== Mycoplasma gallisepticum nucleoid fraction versus whole-cell lysate in stationary growth ==

Mycoplasma gallisepticum is a wall-less bacterium that causes chronic respiratory disease in birds and has a reduced genome with few DNA-binding proteins. Cultures were synchronised by 9 hours of starvation, then fed with yeast extract, horse serum and glucose. Cells were harvested in stationary phase at 50 hours. Nucleoids were released by detergent lysis and recovered from a sucrose density gradient, then compared with whole-cell lysate from the same culture phase.

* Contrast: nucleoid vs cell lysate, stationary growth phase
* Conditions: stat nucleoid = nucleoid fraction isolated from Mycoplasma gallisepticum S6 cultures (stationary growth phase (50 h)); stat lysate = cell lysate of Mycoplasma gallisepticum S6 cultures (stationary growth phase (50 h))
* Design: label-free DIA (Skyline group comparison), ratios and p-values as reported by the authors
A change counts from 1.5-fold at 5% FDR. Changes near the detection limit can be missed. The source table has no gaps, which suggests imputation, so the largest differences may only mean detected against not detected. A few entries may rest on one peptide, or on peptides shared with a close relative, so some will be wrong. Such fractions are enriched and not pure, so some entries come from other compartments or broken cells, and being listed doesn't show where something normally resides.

Of 613 proteins compared, 36 were higher and 100 lower in “stat nucleoid” than in “stat lysate”.

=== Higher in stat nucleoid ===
* Spermidine/putrescine ABC transporter permease (potC) | 4.5-fold
* Mycoplasma hemagglutinin VlhA (vlhA) | 3.7-fold
* VlhA.1.01 variable lipoprotein family protein (GCW_02455) | 3.3-fold
* Ribosomal processing cysteine protease Prp (GCW_02075) | 2.4-fold
* DUF308 domain-containing protein (GCW_03865) | 2.2-fold
* Molecular chaperone DnaJ (dnaJ) | 2.2-fold
* 30S ribosomal protein S3 (rpsC) | 2.1-fold
* Uncharacterized protein (GCW_00430) | 2.1-fold
* N-acetylmuramoyl-L-alanine amidase (GCW_92794) | 2-fold
* VlhA.3.06 variable lipoprotein family protein (GCW_02410) | 1.9-fold
* Phosphate ABC transporter (phoU) | 1.8-fold
* Phosphatidylglycerol--prolipoprotein diacylglyceryl transferase (lgt) | 1.8-fold
* DUF31 domain-containing protein (GCW_03070) | 1.7-fold
* Histone-like DNA-binding superfamily protein (hup_2) | 1.7-fold
* Mobile element protein (GCW_90633) | 1.7-fold
* NGG1p interacting factor 3 (GCW_02180) | 1.6-fold
* Peptide ABC transporter ATP-binding protein (dppF) | 1.6-fold
* 30S ribosomal protein S12 (rpsL) | 1.6-fold
* Probable transcriptional regulatory protein GCW_00725 (GCW_00725) | 1.6-fold
* Cytadherence high molecular weight protein 1 (GCW_03135) | 1.6-fold
* Mutator family transposase (GCW_90646) | 1.6-fold
* Enolase (eno) | 1.6-fold
* 50S ribosomal protein L31 (rpmE) | 1.6-fold
* Cysteine--tRNA ligase (cysS) | 1.6-fold
* Guanylate kinase (gmk) | 1.6-fold
* EAGR-box protein, DnaJ-like protein, may be involved in terminal organelle assembly (topJ) | 1.6-fold
* Uncharacterized protein (GCW_01260) | 1.6-fold
* Uncharacterized protein (GCW_91851) | 1.6-fold
* Aromatic cluster surface protein (GCW_90556) | 1.6-fold
* ATP synthase B/B' CF(0) (GCW_01890) | 1.5-fold
* Energy-coupling factor transporter ATP-binding protein EcfA (cbiO) | 1.5-fold
* Asparagine--tRNA ligase (asnC) | 1.5-fold
* Transcription termination/antitermination protein NusG (nusG) | 1.5-fold
* HAD family hydrolase (GCW_01555) | 1.5-fold
* ABC transporter ATP-binding protein (GCW_00115) | 1.5-fold
* Molecular chaperone DnaJ (dnaJ_6) | 1.5-fold

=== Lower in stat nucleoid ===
* Fructose-bisphosphate aldolase (fba) | 9.1-fold
* Histidine triad nucleotide-binding protein (GCW_02870) | 6.5-fold
* p32 adhesin (mgc2) | 6.1-fold
* Peptide ABC transporter substrate-bindingprotein (oppA) | 5.3-fold
* Beta-galactosidase (GCW_00715) | 4.9-fold
* Ribosome-recycling factor (frr) | 4.8-fold
* Pyruvate dehydrogenase E1 component subunit alpha (acoA) | 4.8-fold
* 50S ribosomal protein L27 (rpmA) | 4.8-fold
* Multidrug ABC transporter permease (GCW_01630) | 4.8-fold
* Pyruvate dehydrogenase E1 subunit beta (acoB) | 4.7-fold
* Putative Immunoglobulin-blocking protein M (GCW_93946) | 4.5-fold
* PDxFFG protein (GCW_02965) | 4.2-fold
* Phosphotransacetylase (eutD) | 3.8-fold
* Peptide ABC transporter permease (dppC) | 3.8-fold
* Lactate dehydrogenase (ldh) | 3.6-fold
* ABC transporter permease (dppB) | 3.5-fold
* 50S ribosomal protein L7/L12 (rplL) | 3.3-fold
* Ribonucleoside-diphosphate reductase (nrdF) | 3.2-fold
* Cytidine deaminase (cdd) | 3.2-fold
* 30S ribosomal protein S7 (rpsG) | 3-fold
* Thioredoxin (trxA_2) | 2.9-fold
* Permease (GCW_02595) | 2.9-fold
* VlhA.1.01 variable lipoprotein family protein (GCW_01160) | 2.8-fold
* 50S ribosomal protein L13 (rplM) | 2.8-fold
* 10 kDa chaperonin (groES) | 2.8-fold
* Triosephosphate isomerase (tpiA) | 2.7-fold
* Elongation factor Ts (tsf) | 2.7-fold
* Membrane protein (GCW_00600) | 2.6-fold
* Membrane protein (GCW_00590) | 2.6-fold
* DivIVA domain-containing protein (GCW_02275) | 2.6-fold
* 30S ribosomal protein S9 (rpsI) | 2.6-fold
* VlhA.1.01 variable lipoprotein family protein (GCW_01940) | 2.2-fold
* Uncharacterized protein (GCW_02585) | 2.2-fold
* 50S ribosomal protein L6 (rplF) | 2.2-fold
* Ribose 5-phosphate isomerase (rpiB) | 2.2-fold
* VlhA.3.03 variable lipoprotein family protein (GCW_03350) | 2.2-fold
* 30S ribosomal protein S18 (rpsR) | 2.2-fold
* Lipoprotein (GCW_03440) | 2.2-fold
* Mannose-6-phosphate isomerase (manA) | 2.2-fold
* 50S ribosomal protein L20 (rplT) | 2.1-fold
* 50S ribosomal protein L1 (rplA) | 2.1-fold
* Holo-[acyl-carrier-protein] synthase (acpS) | 2.1-fold
* Uncharacterized protein (GCW_03400) | 2.1-fold
* 30S ribosomal protein S10 (rpsJ) | 2-fold
* 30S ribosomal protein S8 (rpsH) | 2-fold
* Chromosomal replication initiator protein DnaA (dnaA) | 2-fold
* Metal-dependent hydrolase (GCW_01580) | 2-fold
* Uncharacterized protein (GCW_00625) | 2-fold
* 50S ribosomal protein L23 (rplW) | 2-fold
* VlhA.3.03 variable lipoprotein family protein (GCW_01145) | 1.9-fold
* 50S ribosomal protein L9 (rplI) | 1.9-fold
* 60 kDa chaperonin (groEL) | 1.9-fold
* Putative membrane protein LemA (GCW_02295) | 1.9-fold
* Acyl carrier protein (acpP) | 1.9-fold
* Glucose-6-phosphate isomerase (pgi) | 1.9-fold
* 50S ribosomal protein L14 (rplN) | 1.9-fold
* Peptide methionine sulfoxide reductase MsrA (msrA) | 1.9-fold
* 50S ribosomal protein L3 (rplC) | 1.9-fold
* 50S ribosomal protein L21 (rplU) | 1.9-fold
* Ribosomal RNA small subunit methyltransferase A (ksgA) | 1.9-fold
* M-domain IgG blocking protein (GCW_03990) | 1.9-fold
* Nucleoid-associated protein GCW_03390 (ybaB) | 1.9-fold
* 30S ribosomal protein S15 (rpsO) | 1.9-fold
* Dehydratase (GCW_01775) | 1.9-fold
* VlhA.5.02 variable lipoprotein family protein (GCW_01970) | 1.9-fold
* 50S ribosomal protein L10 (rplJ) | 1.8-fold
* Phosphoglycerate kinase (pgk) | 1.8-fold
* VlhA.2.01 variable lipoprotein family protein (vlhA.2.01) | 1.8-fold
* dUTPase (GCW_02035) | 1.8-fold
* VlhA.5.02 variable lipoprotein family protein (GCW_01920) | 1.8-fold
* Transketolase (tktA_1) | 1.8-fold
* Deoxyguanosine kinase (GCW_02780) | 1.8-fold
* 6-phosphofructokinase (pfkA) | 1.8-fold
* Tryptophan--tRNA ligase (trpS) | 1.8-fold
* 30S ribosomal protein S19 (rpsS) | 1.8-fold
* Phosphate ABC transporter substrate-bindingprotein (pstS) | 1.8-fold
* Uncharacterized protein (GCW_01355) | 1.8-fold
* Ribosome biogenesis GTPase YqeH (yqeH) | 1.7-fold
* Thioredoxin reductase (trxB_2) | 1.7-fold
* Glyceraldehyde-3-phosphate dehydrogenase (gapd) | 1.7-fold
* Uncharacterized protein, DegV family (degV) | 1.7-fold
* ABC transporter permease (cbiQ) | 1.7-fold
* 50S ribosomal protein L4 (rplD) | 1.7-fold
* Uncharacterized protein (GCW_00800) | 1.7-fold
* Ferritin (GCW_00085) | 1.7-fold
* Organic hydroperoxide resistance protein (osmC) | 1.7-fold
* Uncharacterized protein (GCW_03750) | 1.7-fold
* Uncharacterized protein (GCW_02510) | 1.6-fold
* Preprotein translocase subunit SecE (secE) | 1.6-fold
* Variably expressed lipoprotein and hemagglutinin(VlhA) family protein (GCW_03335) | 1.6-fold
* Lipoprotein (GCW_02930) | 1.6-fold
* Uncharacterized protein (GCW_01085) | 1.6-fold
* Glutamine amidotransferase (GCW_00905) | 1.6-fold
* Aspartate--tRNA ligase (aspS) | 1.5-fold
* 2-C-methyl-D-erythritol 2,4-cyclodiphosphate synthase (ispF) | 1.5-fold
* ATP synthase epsilon chain (atpC) | 1.5-fold
* 30S ribosomal protein S6 (rpsF) | 1.5-fold
* Methionine aminopeptidase (map) | 1.5-fold
* Putative conserved protein, contains RING Zn-finger domain (GCW_00150) | 1.5-fold
* 50S ribosomal protein L11 (rplK) | 1.5-fold

Enrichment in the stationary-phase nucleoid fraction is modest. Its top proteins are mostly membrane-associated, including a spermidine/putrescine transporter permease, VlhA hemagglutinin lipoproteins and lipoprotein diacylglyceryl transferase, which points to membrane material co-sedimenting with the chromosome. The HU-family histone-like protein hup_2 is only slightly higher than in lysate, and the YbaB-family nucleoid-associated protein is lower. Several glycolytic enzymes (aldolase, triosephosphate isomerase, phosphofructokinase) and pyruvate dehydrogenase subunits are depleted, though enolase is slightly enriched.